**Escherichia coli paaX, Transcriptional repressor PaaX**

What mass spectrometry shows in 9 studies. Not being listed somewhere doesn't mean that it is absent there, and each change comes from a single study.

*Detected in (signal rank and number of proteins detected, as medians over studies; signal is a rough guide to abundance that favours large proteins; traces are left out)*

  cultured cells; no. 1500 of 2500 (7 studies, 920 to 1600)
  biofilm; no. 1700 of 2500 (1 study)
  cultured cells (Escherichia coli with Escherichia virus T7); no. 1800 of 2700 (1 study)

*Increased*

  Escherichia coli K-12 MG1655 cells grown in Gutnick minimal medium and nitrogen-starved for 24 h; hfq deletion vs wild type: 1.9-fold (n=3)